== Homo sapiens RPS3A (Small ribosomal subunit protein eS1) [P61247] (entries 1 to 278 of 1392) ==

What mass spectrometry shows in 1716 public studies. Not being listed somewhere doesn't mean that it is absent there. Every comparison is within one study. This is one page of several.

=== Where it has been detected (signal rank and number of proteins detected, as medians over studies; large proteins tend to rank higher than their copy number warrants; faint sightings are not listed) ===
• glioma stem cells  no. 33 of 7000 (3 studies, 26 to 88)
• 293T cells (Homo sapiens with Severe acute respiratory syndrome coronavirus 2)  no. 38 of 7600 (1 study)
• TIG-3 cells  no. 39 of 6700 (1 study)
• EGI-1 cells  no. 43 of 5800 (1 study)
• NCI-H660 cells  no. 56 of 9500 (1 study)
• SK-MEL-147 cells  no. 53 of 8000 (1 study)
• LS180 cells  no. 62 of 11000 (1 study)
• 1321N1 cells  no. 63 of 11000 (1 study)
• 143B cells  no. 41 of 4500 (1 study)
• MD55A3 cells  no. 54 of 7700 (1 study)
• brain endothelial cells  no. 57 of 8500 (1 study)
• Burkitt lymphoma tumor  no. 44 of 4900 (1 study)
• SD-1 cells  no. 48 of 5700 (1 study)
• iPSC-derived neural stem cells  no. 25 of 1500 (1 study)
• iPSC-derived neural stem cells (Homo sapiens with Dengue virus)  no. 26 of 1500 (1 study)
• kidney endothelial cells  no. 63 of 8500 (1 study)
• SU-DIPGXIII cells  no. 35 of 2600 (1 study)
• OECM-1 cells  no. 59 of 6700 (1 study)
• iPSC-derived astrocytes (Homo sapiens with JC polyomavirus)  no. 64 of 7600 (1 study)
• prostate cancer organoids  no. 62 of 7100 (1 study)
• SiHa cells (Homo sapiens with Human papillomavirus type 16)  no. 47 of 3900 (1 study)
• lung endothelial cells  no. 70 of 8500 (1 study)
• bladder cancer cell lines  no. 53 of 4900 (1 study)
• giant cell tumor of bone cells  no. 64 of 7000 (1 study)
• 293T cells  no. 56 of 5400 (2 studies, 35 to 77)
• BJ-5ta cells  no. 62 of 6400 (1 study)
• BLM cells  no. 68 of 7700 (1 study)
• tumor pericytes  no. 58 of 5600 (1 study)
• stem cell-derived cerebral organoids  no. 59 of 5600 (1 study)
• OCI-AML5 cells  no. 61 of 5900 (1 study)
• fibroblasts (Homo sapiens with Human betaherpesvirus 5)  no. 66 of 6900 (1 study)
• iPSC-derived cardiac cells  no. 66 of 6800 (1 study)
• SCC61 cells  no. 46 of 3300 (1 study)
• LNCaP AI cells  no. 66 of 6700 (1 study)
• Flp-In 293 cells  no. 71 of 7700 (1 study)
• OCI cells  no. 45 of 2900 (1 study)
• OCI-AML2 cells  no. 61 of 5200 (2 studies, 53 to 69)
• osteosarcoma cells  no. 71 of 7100 (1 study)
• KCNR cells  no. 79 of 8700 (1 study)
• osteoblasts  no. 72 of 7100 (1 study)
• KM12 cells  no. 64 of 5500 (2 studies, 55 to 72)
• PLB-985 cells  no. 66 of 5900 (1 study)
• liver endothelial cells  no. 79 of 8400 (1 study)
• cultured cancer cells  no. 79 of 8300 (1 study)
• H1299 cells  no. 74 of 7300 (3 studies, 36 to 150)
• SK-MEL-28 cells  no. 72 of 7000 (2 studies, 59 to 86)
• blood outgrowth endothelial cells  no. 80 of 8300 (1 study)
• low-grade serous ovarian carcinoma cell lines  no. 65 of 5500 (1 study)
• KM12L4a cells  no. 67 of 5600 (1 study)
• U1 cells (Homo sapiens with Human immunodeficiency virus 1)  no. 72 of 6400 (1 study)
• A431 cells  no. 72 of 6200 (4 studies, 24 to 120)
• SK-MEL-2 cells  no. 74 of 6600 (1 study)
• MOLT-16 cells  no. 53 of 3400 (1 study)
• ChiPS4 cells  no. 57 of 3900 (1 study)
• H9 embryonic stem cells  no. 62 of 4600 (1 study)
• kidney tubular epithelial cells  no. 89 of 9200 (1 study)
• HEK293 Flp-In cells  no. 87 of 8400 (1 study)
• cardiac endothelial cells  no. 87 of 8400 (1 study)
• RKO cells  no. 69 of 5200 (9 studies, middle half 51 to 77)
• aortic endothelial cells  no. 75 of 6100 (2 studies, 63 to 87)
• iPSC-derived neural stem cells (Homo sapiens with Zika virus)  no. 37 of 1500 (1 study)
• D283 Med cells  no. 94 of 9600 (1 study)
• JeKo-1 cells  no. 72 of 5500 (1 study)
• trophectoderm-like cells  no. 91 of 8600 (1 study)
• CD34+ hematopoietic stem/progenitor cells  no. 82 of 7000 (1 study)
• VL-17A cells  no. 77 of 6100 (1 study)
• HT-1080 cells  no. 70 of 5000 (5 studies, 31 to 84)
• mesangial cells  no. 82 of 6800 (1 study)
• KG-1 cells  no. 77 of 6000 (1 study)
• lymphoma cell lines  no. 95 of 9100 (1 study)
• SQ20B cells  no. 57 of 3200 (1 study)
• liver sinusoidal endothelial cells  no. 83 of 6800 (1 study)
• Ramos cells  no. 68 of 4500 (5 studies, 37 to 96)
• Merkel cell carcinoma xenograft tumor (Homo sapiens with Mus musculus)  no. 100 of 11000 (1 study)
• LS1034 cells  no. 91 of 7900 (1 study)
• HEL cells  no. 76 of 5500 (1 study)
• HLE-B3 cells  no. 71 of 4600 (1 study)
• bone marrow mesenchymal stem cells  no. 66 of 4000 (3 studies, 65 to 170)
• Mast97 cells  no. 100 of 8700 (1 study)
• Ishikawa cells  no. 78 of 5400 (2 studies, 35 to 120)
• induced pluripotent stem cells  no. 90 of 7000 (20 studies, middle half 60 to 150)
• HEL92.1.7 cells  no. 82 of 5800 (1 study)
• differentiated neural progenitor cells  no. 83 of 5900 (1 study)
• Huh7 cells (Homo sapiens with Severe acute respiratory syndrome coronavirus 2)  no. 83 of 5900 (2 studies, 70 to 96)
• NCI-H23 cells  no. 80 of 5400 (2 studies, 50 to 110)
• SK-N-BE(2) cells  no. 88 of 6600 (2 studies, 64 to 110)
• MAST109 cells  no. 100 of 8700 (1 study)
• SKOV3-IP1 cells  no. 87 of 6300 (1 study)
• OV81.2 cells  no. 93 of 7200 (1 study)
• gastric cancer cell lines  no. 95 of 7500 (1 study)
• JSQ-3 cells  no. 63 of 3300 (1 study)
• CD4+ CAR-T cells  no. 79 of 5100 (1 study)
• UT-7 cells  no. 85 of 5900 (1 study)
• SK-HEP-1 cells  no. 67 of 3600 (1 study)
• NCH82 cells  no. 57 of 2600 (1 study)
• CD4+CCR6+ T cells  no. 80 of 5000 (1 study)
• RD cells (Homo sapiens with Enterovirus A71)  no. 58 of 2600 (1 study)
• pericytes  no. 93 of 6500 (1 study)
• NT2-D1 cells  no. 81 of 4800 (1 study)
• WM239A cells  no. 99 of 7200 (1 study)
• HEK293 cells  no. 88 of 5400 (53 studies, middle half 71 to 140)
• EOL-1 cells  no. 92 of 5900 (1 study)
• ML-2 cells  no. 93 of 5800 (1 study)
• CCRF-CEM cells  no. 74 of 3600 (1 study)
• A375 cells  no. 92 of 5600 (16 studies, middle half 78 to 130)
• Mono-Mac-6 cells  no. 95 of 6000 (1 study)
• SW620 cells  no. 88 of 5000 (6 studies, 46 to 140)
• A549-ACE2 cells  no. 93 of 5700 (3 studies, 92 to 220)
• Calu-3 cells  no. 110 of 7400 (2 studies, 89 to 120)
• luminal progenitor cells  no. 95 of 5800 (1 study)
• SW480 cells  no. 100 of 6500 (9 studies, middle half 72 to 180)
• H460 cells  no. 86 of 4800 (2 studies, 57 to 120)
• embryonic stem cells  no. 100 of 7100 (6 studies, 39 to 190)
• HUVEC  no. 97 of 6000 (7 studies, 70 to 410)
• KM12C cells  no. 100 of 6800 (1 study)
• AGS cells  no. 91 of 5300 (3 studies, 83 to 120)
• KG-1a cells  no. 97 of 6000 (1 study)
• hematopoietic stem cells  no. 75 of 3500 (1 study)
• HAP1 cells  no. 110 of 7000 (12 studies, middle half 49 to 140)
• imBMEP-A cells  no. 76 of 3500 (1 study)
• SIG-M5 cells  no. 98 of 5800 (1 study)
• MelJuSo cells  no. 92 of 5000 (2 studies, 81 to 100)
• U-937 cells  no. 91 of 4900 (7 studies, 26 to 140)
• Huh7 cells (Homo sapiens with MERS coronavirus)  no. 110 of 6900 (1 study)
• exocrine pancreas  no. 100 of 5800 (2 studies, 90 to 110)
• KM12SM cells  no. 110 of 6700 (1 study)
• MV4-11 cells  no. 110 of 6300 (6 studies, 42 to 150)
• A549-ACE2 cells (Homo sapiens with Severe acute respiratory syndrome-related coronavirus)  no. 100 of 5700 (1 study)
• HaCaT cells (Homo sapiens with Human alphaherpesvirus 1)  no. 100 of 5800 (1 study)
• SKM-1 cells  no. 100 of 6000 (1 study)
• HPNE cells  no. 68 of 2600 (2 studies, 45 to 92)
• A549-ACE2 cells (Homo sapiens with Severe acute respiratory syndrome coronavirus 2)  no. 100 of 5700 (3 studies, 97 to 240)
• THP-1 cells (Homo sapiens with Semliki Forest virus)  no. 94 of 4900 (1 study)
• H4 cells  no. 97 of 5100 (1 study)
• Jurkat cells  no. 96 of 5000 (20 studies, middle half 54 to 150)
• SeAx cells  no. 80 of 3500 (1 study)
• A549 cells (Homo sapiens with Human adenovirus C serotype 5)  no. 100 of 5600 (1 study)
• pancreatic neuroendocrine neoplasm  no. 110 of 7000 (1 study)
• SET-2 cells  no. 100 of 5900 (1 study)
• bone marrow leukemic blasts  no. 64 of 2200 (1 study)
• pericytes (Homo sapiens with Human immunodeficiency virus 1 with Severe acute respiratory syndrome coronavirus 2)  no. 110 of 6500 (1 study)
• SH-SY5Y cells  no. 120 of 7100 (16 studies, middle half 98 to 150)
• A2780 cells  no. 110 of 6100 (4 studies, 86 to 160)
• MM6 cells  no. 110 of 5900 (1 study)
• OKF6/TERT1 cells  no. 90 of 4100 (1 study)
• HUVEC-CS cells  no. 110 of 5900 (1 study)
• Caco-2 cells  no. 95 of 4500 (7 studies, 33 to 470)
• HSMM-C3 cells  no. 91 of 4100 (1 study)
• HPB-ALL cells  no. 81 of 3200 (1 study)
• A549 cells (Homo sapiens with Influenza A virus)  no. 120 of 7100 (4 studies)
• GAMG cells  no. 120 of 7000 (2 studies, 97 to 140)
• iPSC-derived dopaminergic neurons  no. 140 of 8800 (1 study)
• Kasumi-1 cells  no. 97 of 4500 (3 studies, 80 to 240)
• pericytes (Homo sapiens with Severe acute respiratory syndrome coronavirus 2)  no. 120 of 6500 (1 study)
• C1R cells  no. 69 of 2200 (1 study)
• SK-N-SH cells (Homo sapiens with Japanese encephalitis virus)  no. 83 of 3200 (1 study)
• CHLA-266 cells  no. 77 of 2700 (1 study)
• K562 cells  no. 110 of 5900 (24 studies, middle half 92 to 200)
• iPSC-derived myoblasts  no. 110 of 5700 (1 study)
• SK-N-SH cells (Homo sapiens with West Nile virus)  no. 84 of 3200 (1 study)
• hepatic stellate cells  no. 120 of 6400 (1 study)
• SW480 and SW620 cells  no. 90 of 3700 (1 study)
• BE(2)-C cells  no. 110 of 5400 (2 studies, 85 to 140)
• NB4 cells  no. 100 of 4900 (2 studies, 77 to 130)
• hTERT RPE-1 cells  no. 130 of 7100 (3 studies, 110 to 150)
• AMO-1 cells  no. 94 of 3900 (2 studies, 34 to 160)
• Huh7 xenograft tumor (Homo sapiens with Mus musculus)  no. 100 of 4400 (1 study)
• MDA-MB-436 cells  no. 61 of 1600 (1 study)
• SK-N-BE(2) cells (Homo sapiens with Human alphaherpesvirus 3)  no. 110 of 5600 (1 study)
• HMy2.C1R cells  no. 130 of 7700 (1 study)
• double-positive cells  no. 120 of 5800 (1 study)
• PSN1 cells  no. 140 of 8900 (1 study)
• Huh7 cells  no. 120 of 6500 (14 studies, middle half 80 to 180)
• breast cell lines  no. 74 of 2300 (1 study)
• pluripotent stem cells  no. 120 of 5600 (1 study)
• 22Rv1 cells  no. 110 of 5100 (9 studies, middle half 94 to 180)
• KMS-34 cells  no. 100 of 4700 (1 study)
• H441 cells  no. 130 of 7600 (3 studies, 93 to 220)
• P12-ICHIKAWA cells  no. 89 of 3300 (1 study)
• A549 cells  no. 120 of 6200 (33 studies, middle half 88 to 140)
• JHOC-5 cells  no. 130 of 6900 (2 studies, 100 to 160)
• MKN cells  no. 73 of 2200 (1 study)
• bone marrow plasma cells  no. 110 of 4900 (2 studies, 54 to 160)
• cancer cell lines  no. 130 of 6900 (2 studies, 110 to 150)
• ACHN cells  no. 91 of 3400 (1 study)
• mobilized peripheral blood CD34+ cells  no. 140 of 8300 (1 study)
• NCI-H1975 cells  no. 120 of 5500 (2 studies, 62 to 170)
• RS4;11 cells  no. 120 of 5800 (1 study)
• telencephalic organoids  no. 120 of 5900 (1 study)
• U-87 MG cells  no. 110 of 5200 (4 studies, 39 to 230)
• SNU-387 cells  no. 120 of 6300 (2 studies, 120 to 130)
• DAOY cells  no. 120 of 5900 (2 studies, 25 to 220)
• HEK293T cells  no. 110 of 4700 (50 studies, middle half 68 to 160)
• tumor  no. 120 of 6200 (1 study)
• activated CD4+ T cells  no. 93 of 3400 (1 study)
• HPAF-II cells  no. 98 of 3800 (2 studies, 70 to 130)
• OCI-AML3 cells  no. 100 of 4300 (3 studies, 26 to 110)
• PL-21 cells  no. 120 of 5700 (1 study)
• SK-N-SH cells  no. 92 of 3300 (1 study)
• NCI-H2030 cells  no. 120 of 5600 (2 studies, 100 to 140)
• C-28/I2 cells  no. 99 of 3800 (1 study)
• neurons  no. 120 of 5800 (1 study)
• HEK293T cells (Homo sapiens with Severe acute respiratory syndrome coronavirus 2)  no. 120 of 5200 (1 study)
• LNCaP-abl cells  no. 70 of 1900 (1 study)
• IMR-90 cells  no. 140 of 7500 (1 study)
• ES-2 cells  no. 110 of 4800 (1 study)
• BT-549 cells  no. 120 of 5900 (4 studies, 110 to 500)
• brain microvascular endothelial cells  no. 110 of 4900 (5 studies, 88 to 160)
• CD34+ bone marrow cells  no. 100 of 4100 (1 study)
• Caco-2 cells (Homo sapiens with Severe acute respiratory syndrome coronavirus 2)  no. 120 of 5100 (4 studies, 39 to 180)
• hCMEC/D3 cells  no. 120 of 5500 (2 studies, 80 to 160)
• HCT116 cells  no. 120 of 5100 (34 studies, middle half 86 to 150)
• HK-2 cells (Homo sapiens with Severe acute respiratory syndrome coronavirus 2)  no. 110 of 4300 (1 study)
• RH36 cells  no. 110 of 4300 (1 study)
• LPS141 cells  no. 140 of 6600 (1 study)
• melanoma  no. 140 of 7300 (3 studies, 47 to 270)
• enteroids  no. 130 of 6300 (1 study)
• MCF7 and T47D cells  no. 140 of 7400 (1 study)
• peripheral blood leukemia cells  no. 120 of 5600 (3 studies, 120 to 130)
• HMEC-1 cells  no. 97 of 3300 (1 study)
• SW1463 cells  no. 160 of 8600 (1 study)
• HFFF-TERT fibroblasts (Homo sapiens with human cytomegalovirus)  no. 130 of 5800 (1 study)
• limbal epithelial stem cells  no. 110 of 4100 (1 study)
• MEL202 R625G-DEG cells  no. 150 of 7900 (1 study)
• RMG-1 cells  no. 85 of 2500 (1 study)
• ARPE-19 cells  no. 140 of 6600 (2 studies, 130 to 140)
• NCI-H1650 cells  no. 98 of 3300 (1 study)
• iPSC-derived neurons  no. 140 of 6800 (6 studies, 110 to 350)
• HBEC3-KT cells  no. 120 of 4600 (1 study)
• RPTEC/TERT1 cells  no. 98 of 3300 (2 studies, 81 to 120)
• DU145 cells  no. 140 of 6200 (2 studies, 130 to 140)
• WPMY-1 cells  no. 95 of 3100 (1 study)
• QBI-293 cells  no. 140 of 7000 (1 study)
• DLD-1 cells  no. 110 of 3800 (9 studies, middle half 76 to 140)
• WM-266-4 cells  no. 86 of 2500 (1 study)
• fibroblasts (Homo sapiens with human cytomegalovirus)  no. 140 of 6600 (1 study)
• PEER cells  no. 100 of 3400 (1 study)
• KBM-7 cells  no. 150 of 7500 (1 study)
• MDA-MB-231 cells  no. 110 of 4200 (39 studies, middle half 96 to 160)
• ovarian clear cell carcinoma cells  no. 140 of 6100 (1 study)
• SNU-C5 cells (Homo sapiens with Escherichia coli)  no. 170 of 9100 (1 study)
• Ewing sarcoma cells  no. 150 of 7300 (1 study)
• bronchial epithelial cells  no. 110 of 3700 (3 studies, 93 to 140)
• H226 cells  no. 99 of 3100 (1 study)
• ME-1 cells  no. 130 of 5800 (1 study)
• PC-3 cells  no. 130 of 5800 (10 studies, middle half 130 to 160)
• ECRF24 cells  no. 100 of 3300 (1 study)
• SW48 cells  no. 100 of 3400 (1 study)
• urothelial cells (Homo sapiens with BK polyomavirus)  no. 160 of 7500 (1 study)
• urothelial cells  no. 160 of 7500 (1 study)
• SUP-T1 cells  no. 93 of 2700 (2 studies, 75 to 110)
• naive T cells  no. 130 of 5400 (1 study)
• fibroblasts  no. 140 of 5700 (6 studies, 82 to 200)
• dermal lymphatic endothelial cells  no. 120 of 4600 (1 study)
• CHME3 cells  no. 110 of 3800 (1 study)
• MEG-01 cells  no. 150 of 7300 (2 studies, 72 to 240)
• leukemic stem/progenitor cells  no. 160 of 7800 (1 study)
• iPSC-derived cardioids  no. 120 of 4600 (1 study)
• prostate cancer cells  no. 120 of 4500 (4 studies, 34 to 910)
• Calu-3 cells (Homo sapiens with Severe acute respiratory syndrome coronavirus 2)  no. 160 of 7400 (4 studies, 76 to 360)
• neuroepithelial stem cells  no. 100 of 3200 (1 study)
• Hs 578T cells  no. 140 of 5600 (2 studies)
• N/TERT keratinocytes  no. 130 of 4700 (1 study)
• HL-60 cells  no. 130 of 4600 (6 studies, 23 to 300)
• THP-1 cells  no. 120 of 4400 (20 studies, middle half 92 to 220)
• OE33 cells  no. 130 of 4600 (2 studies, 91 to 160)
• ovarian tumor  no. 160 of 7300 (3 studies, 140 to 200)
• ovarian carcinoma  no. 120 of 4400 (1 study)
• valve interstitial cells  no. 160 of 7600 (1 study)
• endothelial colony forming cells  no. 170 of 8300 (1 study)
• MIA PaCa-2 cells  no. 130 of 5100 (13 studies, middle half 120 to 190)
• SNU-423 cells  no. 150 of 6600 (1 study)
• bronchial epithelial cells (Homo sapiens with Severe acute respiratory syndrome coronavirus 2)  no. 140 of 5400 (1 study)
• neural stem cells  no. 170 of 8400 (2 studies, 130 to 220)
• MOLT-4 cells  no. 140 of 5600 (2 studies)
• MCF7 cells  no. 120 of 4100 (38 studies, middle half 92 to 230)
• MRC-5 cells (Homo sapiens with Simian adenovirus Y25 with Severe acute respiratory syndrome coronavirus 2)  no. 150 of 5900 (1 study)
• Hep3B2.1-7 cells  no. 150 of 6600 (1 study)